G9a inhibitor UNC0642 versus DMSO in SARS-CoV-2-infected human A549-hACE2 cells

UNC0642 is a selective inhibitor of the histone methyltransferases G9a (EHMT2) and GLP, which place repressive methyl marks on histone H3 lysine 9. The study proposes that G9a also works with the m6A RNA methyltransferase METTL3 to support SARS-CoV-2. ACE2-expressing A549 lung cells were infected and treated with UNC0642 or with DMSO vehicle.

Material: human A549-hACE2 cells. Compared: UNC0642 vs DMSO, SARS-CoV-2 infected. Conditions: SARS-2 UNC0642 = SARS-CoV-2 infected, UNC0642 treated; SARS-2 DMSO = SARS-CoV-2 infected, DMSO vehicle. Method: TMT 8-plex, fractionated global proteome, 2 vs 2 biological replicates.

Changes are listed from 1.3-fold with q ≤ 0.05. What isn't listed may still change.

Of 6709 proteins tested, 12 were higher and 3 lower in “SARS-2 UNC0642” than in “SARS-2 DMSO”.

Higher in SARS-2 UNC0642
gene,factor,replicates_agreeing,q
FTH1,1.7-fold,2/2,0.001
NCOA4,1.6-fold,2/2,0.001
TAX1BP1,1.5-fold,2/2,0.003
FTL,1.5-fold,2/2,0.003
SQSTM1,1.4-fold,2/2,0.004
MT2A/MT1G,1.4-fold,2/2,0.02
CDH17,1.4-fold,2/2,0.005
CALCOCO2,1.4-fold,2/2,0.005
GABARAP,1.4-fold,2/2,0.005
GABARAPL2,1.4-fold,2/2,0.005
NBR1,1.4-fold,2/2,0.007
FCGBP,1.3-fold,2/2,0.01

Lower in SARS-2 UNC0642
gene,description,factor,replicates_agreeing,q
9b,ORF9b protein,1.4-fold,2/2,0.005
S,Spike glycoprotein,1.3-fold,2/2,0.01
ORF3a,ORF3a protein,1.3-fold,2/2,0.01

Most of the proteins that increase are selective autophagy components: the cargo receptors SQSTM1, NBR1, CALCOCO2 and TAX1BP1, the ferritinophagy receptor NCOA4 with ferritin heavy and light chains, and the ATG8-family proteins GABARAP and GABARAPL2. Such a pattern can reflect either more of these proteins being made or less autophagic turnover. The viral proteins ORF9b, spike and ORF3a are lower with the drug.